**PC 17:1**

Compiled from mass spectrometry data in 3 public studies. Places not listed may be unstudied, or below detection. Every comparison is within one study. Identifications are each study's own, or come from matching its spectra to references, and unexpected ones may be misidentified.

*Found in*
blood plasma (Homo sapiens): 1 study
prostate (Homo sapiens): 1 study
sciatic nerve (Mus musculus): 1 study